Title: Proteome of human LNCaP prostate cancer cell lysate (1 to 248 of 3979)

LNCaP is an androgen-sensitive human prostate cancer cell line that expresses the androgen receptor and secretes prostate-specific antigen. The cells were grown in bioreactor flasks in medium with a very low level of exosome-depleted fetal bovine serum. Whole-cell lysates were separated by gel electrophoresis and digested in gel before analysis. They serve as the cellular reference for vesicles collected from the same cultures.

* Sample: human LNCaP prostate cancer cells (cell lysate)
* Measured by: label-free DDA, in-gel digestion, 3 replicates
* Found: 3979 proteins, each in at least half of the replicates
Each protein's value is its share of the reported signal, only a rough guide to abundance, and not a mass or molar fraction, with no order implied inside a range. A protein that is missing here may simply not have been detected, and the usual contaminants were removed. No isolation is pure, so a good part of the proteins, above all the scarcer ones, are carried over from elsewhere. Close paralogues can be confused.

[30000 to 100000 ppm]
Gene	Description	Annotated in
FASN	Fatty acid synthase	cytoplasm and melanosome
HSP90AB1	Heat shock protein HSP 90-beta	cytoplasm and melanosome

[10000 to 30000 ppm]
Symbol	Protein name	Annotated in
DYNC1H1	Cytoplasmic dynein 1 heavy chain 1	cytoplasm and cytoskeleton
EEF1A1	Elongation factor 1-alpha 1	cytoplasm and nucleus
FLNB	Filamin-B	cytoplasm and cell cortex
HSP90AA1	Heat shock protein HSP 90-alpha	nucleus and cytoplasm
HSPA8	Heat shock cognate 71 kDa protein	cytoplasm and melanosome
MYH9	Myosin-9	cytoplasm and cytoskeleton
PLEC	Plectin	cytoplasm and cytoskeleton
PRKDC	DNA-dependent protein kinase catalytic subunit	nucleus and nucleolus

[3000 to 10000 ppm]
Gene name	Protein	Annotated in
ACACA	Acetyl-CoA carboxylase 1	cytoplasm and cytosol
ACTB	Actin, cytoplasmic 1	cytoplasm and cytoskeleton
ATP1A1	Sodium/potassium-transporting ATPase subunit alpha-1	cell membrane and basolateral cell membrane
ATP5F1A	ATP synthase F(1) complex subunit alpha, mitochondrial	mitochondrion and cell membrane
CLTC	Clathrin heavy chain 1	cytoplasmic vesicle membrane and membrane
DHRS7	Dehydrogenase/reductase SDR family member 7	endoplasmic reticulum
EEF2	Elongation factor 2	cytoplasm and nucleus
ENO1	Alpha-enolase	cytoplasm and cell membrane
EPPK1	Epiplakin	cytoplasm and cytoskeleton
FLNA	Filamin-A	cytoplasm and cell cortex
GAPDH	Glyceraldehyde-3-phosphate dehydrogenase	cytoplasm and cytosol
GCN1	Stalled ribosome sensor GCN1	cytoplasm
HNRNPU	Heterogeneous nuclear ribonucleoprotein U	nucleus and chromosome
HSP90B1	Endoplasmin	endoplasmic reticulum and sarcoplasmic reticulum lumen
HSPA5	Endoplasmic reticulum chaperone BiP	endoplasmic reticulum and melanosome
HSPD1	60 kDa heat shock protein, mitochondrial	mitochondrion
HUWE1	E3 ubiquitin-protein ligase HUWE1	cytoplasm and nucleus
IGF2R	Cation-independent mannose-6-phosphate receptor	Golgi and endosome membrane
LRBA	Lipopolysaccharide-responsive and beige-like anchor protein	cell membrane and endoplasmic reticulum
MAP1B	Microtubule-associated protein 1B	cytoplasm and cytoskeleton
MYO6	Unconventional myosin-VI	Golgi and nucleus
NCL	Nucleolin	nucleus and nucleolus
NUMA1	Nuclear mitotic apparatus protein 1	nucleus and nucleoplasm
PKM	Pyruvate kinase PKM	cytoplasm and nucleus
PRPF8	Pre-mRNA-processing-splicing factor 8	nucleus
RPS27A	Ubiquitin-ribosomal protein eS31 fusion protein	cytoplasm and nucleus
TLN1	Talin-1	cell projection and ruffle membrane
TUBA1C	Tubulin alpha-1C chain	cytoplasm and cytoskeleton
TUBB	Tubulin beta chain	cytoplasm and cytoskeleton
UBA1	Ubiquitin-like modifier-activating enzyme 1	cytoplasm and mitochondrion
VCP	Transitional endoplasmic reticulum ATPase	cytoplasm and cytosol

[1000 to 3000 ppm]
Gene	Protein	Annotated in
AARS1	Alanine--tRNA ligase, cytoplasmic	cytoplasm and nucleus
ACLY	ATP-citrate synthase	cytoplasm and cytosol
ACO2	Aconitate hydratase, mitochondrial	mitochondrion
ACTN4	Alpha-actinin-4	nucleus and cytoplasm
AHCY	Adenosylhomocysteinase	cytoplasm and melanosome
AHNAK	Neuroblast differentiation-associated protein AHNAK	nucleus
ALDOA	Fructose-bisphosphate aldolase A	cytoplasm and myofibril
ANK3	Ankyrin-3	cytoplasm and cytoskeleton
ANXA6	Annexin A6	cytoplasm and melanosome
APEH	Acylamino-acid-releasing enzyme	cytoplasm
ATIC	Bifunctional purine biosynthesis protein ATIC	cytoplasm and cytosol
ATP2A2	Sarcoplasmic/endoplasmic reticulum calcium ATPase 2	endoplasmic reticulum and sarcoplasmic reticulum membrane
ATP5F1B	ATP synthase F(1) complex subunit beta, mitochondrial	mitochondrion
CAD	Multifunctional protein CAD	cytoplasm and nucleus
CALR	Calreticulin	endoplasmic reticulum and cytoplasm
CAND1	Cullin-associated NEDD8-dissociated protein 1	cytoplasm and nucleus
CANX	Calnexin	endoplasmic reticulum and mitochondrion
CCT8	T-complex protein 1 subunit theta	cytoplasm and cytoskeleton
CKB	Creatine kinase B-type	cytoplasm and cytosol
CNDP2	Cytosolic non-specific dipeptidase	cytoplasm
COPA	Coatomer subunit alpha	cytoplasm and Golgi
COPB2	Coatomer subunit beta'	cytoplasm and cytosol
CSE1L	Exportin-2	cytoplasm and nucleus
DDX17	Probable ATP-dependent RNA helicase DDX17	nucleus and nucleolus
DHX9	ATP-dependent RNA helicase A	nucleus and nucleoplasm
DSP	Desmoplakin	cell junction and desmosome
EEF1G	Elongation factor 1-gamma	
EIF3A	Eukaryotic translation initiation factor 3 subunit A	cytoplasm
EIF3B	Eukaryotic translation initiation factor 3 subunit B	cytoplasm and stress granule
EIF4A1	Eukaryotic initiation factor 4A-I	cytoplasm and perinuclear region
EIF4G1	Eukaryotic translation initiation factor 4 gamma 1	cytoplasm and nucleus
EPHX1	Epoxide hydrolase 1	microsome membrane and endoplasmic reticulum
EPRS1	Bifunctional glutamate/proline--tRNA ligase	cytoplasm and cytosol
FKBP4	Peptidyl-prolyl cis-trans isomerase FKBP4	cytoplasm and cytosol
FN1	Fibronectin	secreted and extracellular space
FOLH1	Glutamate carboxypeptidase 2	cell membrane and cytoplasm
GANAB	Neutral alpha-glucosidase AB	endoplasmic reticulum and Golgi
GARS1	Glycine--tRNA ligase	cytoplasm and cell projection
GDI2	Rab GDP dissociation inhibitor beta	cytoplasm and membrane
GOLGB1	Golgin subfamily B member 1	Golgi
GOT2	Aspartate aminotransferase, mitochondrial	mitochondrion and cell membrane
GPI	Glucose-6-phosphate isomerase	cytoplasm and secreted
HACD3	Very-long-chain (3R)-3-hydroxyacyl-CoA dehydratase 3	endoplasmic reticulum
HDLBP	Vigilin	cytoplasm and nucleus
HK1	Hexokinase-1	mitochondrion and cytoplasm
HNRNPA1	Heterogeneous nuclear ribonucleoprotein A1	nucleus and cytoplasm
HNRNPA2B1	Heterogeneous nuclear ribonucleoproteins A2/B1	nucleus and nucleoplasm
HNRNPK	Heterogeneous nuclear ribonucleoprotein K	cytoplasm and nucleus
HSD17B4	Peroxisomal multifunctional enzyme type 2	peroxisome
HSPA1B	Heat shock 70 kDa protein 1B	cytoplasm and cytoskeleton
HSPA4	Heat shock 70 kDa protein 4	cytoplasm
HSPA9	Stress-70 protein, mitochondrial	mitochondrion and nucleus
HYOU1	Hypoxia up-regulated protein 1	endoplasmic reticulum
IARS1	Isoleucine--tRNA ligase, cytoplasmic	cytoplasm and cytosol
IDH1	Isocitrate dehydrogenase [NADP] cytoplasmic	cytoplasm and cytosol
IDH2	Isocitrate dehydrogenase [NADP], mitochondrial	mitochondrion
ILF3	Interleukin enhancer-binding factor 3	nucleus and nucleolus
ITGA2	Integrin alpha-2	membrane
KPNB1	Importin subunit beta-1	cytoplasm and nucleus
KRT18	Keratin, type I cytoskeletal 18	nucleus and cytoplasm
KRT8	Keratin, type II cytoskeletal 8	cytoplasm and nucleus
LDHA	L-lactate dehydrogenase A chain	cytoplasm
LDHB	L-lactate dehydrogenase B chain	cytoplasm and mitochondrion
LRPPRC	Leucine-rich PPR motif-containing protein, mitochondrial	mitochondrion and nucleus
MAOA	Amine oxidase [flavin-containing] A	mitochondrion
MDH2	Malate dehydrogenase, mitochondrial	mitochondrion
MIA3	Transport and Golgi organization protein 1 homolog	endoplasmic reticulum
MTHFD1	C-1-tetrahydrofolate synthase, cytoplasmic	cytoplasm
MYH10	Myosin-10	cell projection and lamellipodium
NME1	Nucleoside diphosphate kinase A	cytoplasm and nucleus
NPEPPS	Puromycin-sensitive aminopeptidase	cytoplasm and cytosol
NUP210	Nuclear pore membrane glycoprotein 210	nucleus and nuclear pore complex
P4HB	Protein disulfide-isomerase	endoplasmic reticulum and melanosome
PABPC1	Polyadenylate-binding protein 1	cytoplasm and stress granule
PARP1	Poly [ADP-ribose] polymerase 1	chromosome and nucleus
PDCD6IP	Programmed cell death 6-interacting protein	cytoplasm and cytosol
PDIA3	Protein disulfide-isomerase A3	endoplasmic reticulum and melanosome
PDIA4	Protein disulfide-isomerase A4	endoplasmic reticulum and melanosome
PGK1	Phosphoglycerate kinase 1	cytoplasm and cytosol
PHB1	Prohibitin 1	mitochondrion and nucleus
PHB2	Prohibitin-2	mitochondrion and cytoplasm
PHGDH	D-3-phosphoglycerate dehydrogenase	
PPIA	Peptidyl-prolyl cis-trans isomerase A	cytoplasm and secreted
PPIB	Peptidyl-prolyl cis-trans isomerase B	virion and endoplasmic reticulum
PRDX1	Peroxiredoxin-1	cytoplasm and melanosome
PRDX2	Peroxiredoxin-2	cytoplasm
PRDX6	Peroxiredoxin-6	cytoplasm and lysosome
PSAT1	Phosphoserine aminotransferase	
PSMD2	26S proteasome non-ATPase regulatory subunit 2	
RAN	GTP-binding nuclear protein Ran	nucleus and cytoplasm
RANBP2	E3 SUMO-protein ligase RanBP2	nucleus and nuclear pore complex
RNF213	E3 ubiquitin-protein ligase RNF213	cytoplasm and cytosol
RPL4	Large ribosomal subunit protein uL4	cytoplasm
RPL6	Large ribosomal subunit protein eL6	cytoplasm and cytosol
RPL7	Large ribosomal subunit protein uL30	cytoplasm
RPN1	Dolichyl-diphosphooligosaccharide--protein glycosyltransferase subunit 1	endoplasmic reticulum and melanosome
RPS3	Small ribosomal subunit protein uS3	cytoplasm and nucleus
RPS9	Small ribosomal subunit protein uS4	cytoplasm and nucleus
RPSA	Small ribosomal subunit protein uS2	cell membrane and cytoplasm
SELENBP1	Methanethiol oxidase	nucleus and cytoplasm
SF3B3	Splicing factor 3B subunit 3	nucleus
SFPQ	Splicing factor, proline- and glutamine-rich	nucleus and cytoplasm
SHMT2	Serine hydroxymethyltransferase, mitochondrial	mitochondrion and cytoplasm
SLC25A3	Solute carrier family 25 member 3	mitochondrion
SLC25A5	ADP/ATP translocase 2	mitochondrion and membrane
SND1	Staphylococcal nuclease domain-containing protein 1	cytoplasm and nucleus
SNRNP200	U5 small nuclear ribonucleoprotein 200 kDa helicase	nucleus
SORD	Sorbitol dehydrogenase	mitochondrion and cell projection
SPTAN1	Spectrin alpha chain, non-erythrocytic 1	cytoplasm and cytoskeleton
SPTBN2	Spectrin beta chain, non-erythrocytic 2	cytoplasm and cytoskeleton
SYNCRIP	Heterogeneous nuclear ribonucleoprotein Q	cytoplasm and microsome
TALDO1	Transaldolase	nucleus and cytoplasm
TARS1	Threonine--tRNA ligase 1, cytoplasmic	cytoplasm
TCP1	T-complex protein 1 subunit alpha	cytoplasm and cytosol
TKT	Transketolase	
TPI1	Triosephosphate isomerase	cytoplasm
TPR	Nucleoprotein TPR	nucleus and nuclear pore complex
TRAP1	Heat shock protein 75 kDa, mitochondrial	mitochondrion
TRIM28	Transcription intermediary factor 1-beta	nucleus
TUFM	Elongation factor Tu, mitochondrial	mitochondrion
UBR4	E3 ubiquitin-protein ligase UBR4	cytoplasm and cytoskeleton
UTRN	Utrophin	postsynaptic cell membrane and cytoplasm
VARS1	Valine--tRNA ligase	
VCL	Vinculin	cell membrane and cell junction
VDAC1	Non-selective voltage-gated ion channel VDAC1	mitochondrion and cell membrane
XRCC5	X-ray repair cross-complementing protein 5	nucleus and nucleolus
XRCC6	X-ray repair cross-complementing protein 6	nucleus and chromosome
YWHAE	14-3-3 protein epsilon	nucleus and cytoplasm

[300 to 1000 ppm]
Symbol	Protein name	Annotated in
ACADVL	Very long-chain specific acyl-CoA dehydrogenase, mitochondrial	mitochondrion
ACAT1	Acetyl-CoA acetyltransferase, mitochondrial	mitochondrion
ANXA5	Annexin A5	
AP2B1	AP-2 complex subunit beta	cell membrane and membrane
CCT2	T-complex protein 1 subunit beta	cytoplasm
CCT3	T-complex protein 1 subunit gamma	cytoplasm
CCT4	T-complex protein 1 subunit delta	cytoplasm and melanosome
CCT6A	T-complex protein 1 subunit zeta	cytoplasm
CEP290	Centrosomal protein of 290 kDa	cytoplasm and cytoskeleton
CFL1	Cofilin-1	nucleus and cytoplasm
CHD4	Chromodomain-helicase-DNA-binding protein 4	nucleus and cytoplasm
CKAP5	Cytoskeleton-associated protein 5	cytoplasm and cytoskeleton
COPB1	Coatomer subunit beta	cytoplasm and Golgi
CS	Citrate synthase, mitochondrial	mitochondrion
CSDE1	Cold shock domain-containing protein E1	cytoplasm and stress granule
CTNNA1	Catenin alpha-1	cytoplasm and cytoskeleton
DDB1	DNA damage-binding protein 1	cytoplasm and nucleus
DDX21	Nucleolar RNA helicase 2	nucleus and nucleolus
DDX3X	ATP-dependent RNA helicase DDX3X	cell membrane and nucleus
DHX15	ATP-dependent RNA helicase DHX15	nucleus and nucleolus
EEF1A2	Elongation factor 1-alpha 2	endoplasmic reticulum
EIF3C	Eukaryotic translation initiation factor 3 subunit C	cytoplasm
ETFB	Electron transfer flavoprotein subunit beta	mitochondrion
FADS2	Acyl-CoA 6-desaturase	endoplasmic reticulum
FARSB	Phenylalanine--tRNA ligase beta subunit	cytoplasm
FECH	Ferrochelatase, mitochondrial	mitochondrion
GSR	Glutathione reductase, mitochondrial	mitochondrion and cytoplasm
HADHA	Trifunctional enzyme subunit alpha, mitochondrial	mitochondrion
HNRNPH1	Heterogeneous nuclear ribonucleoprotein H	nucleus and nucleoplasm
HNRNPM	Heterogeneous nuclear ribonucleoprotein M	nucleus and nucleolus
HSPB1	Heat shock protein beta-1	cytoplasm and nucleus
HSPH1	Heat shock protein 105 kDa	cytoplasm
ILF2	Interleukin enhancer-binding factor 2	nucleus and nucleolus
IMPDH2	Inosine-5'-monophosphate dehydrogenase 2	cytoplasm and nucleus
KHSRP	Far upstream element-binding protein 2	nucleus and cytoplasm
LARS1	Leucine--tRNA ligase, cytoplasmic	cytoplasm
LMNA	Prelamin-A/C	nucleus and nucleoplasm
LMNB1	Lamin-B1	nucleus
LONP1	Lon protease homolog, mitochondrial	mitochondrion
MACF1	Microtubule-actin cross-linking factor 1, isoforms 1/2/3/4/5	cytoplasm and cytoskeleton
MARS1	Methionine--tRNA ligase, cytoplasmic	cytoplasm and cytosol
MATR3	Matrin-3	nucleus
MCM7	DNA replication licensing factor MCM7	nucleus and chromosome
MME	Neprilysin	cell membrane
MSN	Moesin	cell membrane and cytoplasm
NPM1	Nucleophosmin	nucleus and nucleolus
NQO1	NAD(P)H dehydrogenase [quinone] 1	cytoplasm and cytosol
PA2G4	Proliferation-associated protein 2G4	cytoplasm and nucleus
PAICS	Bifunctional phosphoribosylaminoimidazole carboxylase/phosphoribosylaminoimidazole succinocarboxamide synthetase	
PCK2	Phosphoenolpyruvate carboxykinase [GTP], mitochondrial	mitochondrion
PEBP1	Phosphatidylethanolamine-binding protein 1	cytoplasm
PGAM1	Phosphoglycerate mutase 1	
PGD	6-phosphogluconate dehydrogenase, decarboxylating	cytoplasm
PRDX3	Thioredoxin-dependent peroxide reductase, mitochondrial	mitochondrion and cytoplasm
PRUNE2	Protein prune homolog 2	cytoplasm
PSMA7	Proteasome subunit alpha type-7	cytoplasm and nucleus
PSMD1	26S proteasome non-ATPase regulatory subunit 1	
PYGB	Glycogen phosphorylase, brain form	
QARS1	Glutamine--tRNA ligase	cytoplasm and cytosol
RACK1	Small ribosomal subunit protein RACK1	cell membrane and cytoplasm
RPL3	Large ribosomal subunit protein uL3	nucleus and nucleolus
RPL7A	Large ribosomal subunit protein eL8	cytoplasm
RPLP0	Large ribosomal subunit protein uL10	nucleus and cytoplasm
RPN2	Dolichyl-diphosphooligosaccharide--protein glycosyltransferase subunit 2	endoplasmic reticulum
RPS18	Small ribosomal subunit protein uS13	cytoplasm
RPS2	Small ribosomal subunit protein uS5	cytoplasm and nucleus
RPS4X	Small ribosomal subunit protein eS4, X isoform	cytoplasm and nucleus
RRBP1	Ribosome-binding protein 1	endoplasmic reticulum
SF3B1	Splicing factor 3B subunit 1	nucleus
STIP1	Stress-induced-phosphoprotein 1	cytoplasm and nucleus
STT3A	Dolichyl-diphosphooligosaccharide--protein glycosyltransferase subunit STT3A	endoplasmic reticulum
TOP1	DNA topoisomerase 1	nucleus and nucleolus
TUBB4B	Tubulin beta-4B chain	cytoplasm and cytoskeleton
USP5	Ubiquitin carboxyl-terminal hydrolase 5	cytoplasm and stress granule
USP9X	Ubiquitin carboxyl-terminal hydrolase 9X	cytoplasm and cytosol
VDAC2	Non-selective voltage-gated ion channel VDAC2	mitochondrion and membrane
VPS35	Vacuolar protein sorting-associated protein 35	cytoplasm and membrane
XPO1	Exportin-1	cytoplasm and nucleus
YWHAZ	14-3-3 protein zeta/delta	cytoplasm and melanosome

Fatty acid synthase ranks far above every other protein, and acetyl-CoA carboxylase 1 is also near the top. This fits the strong androgen-driven de novo lipogenesis known for LNCaP cells. Below these sit chaperones, cytoskeletal proteins and glycolytic enzymes typical of a cultured cell.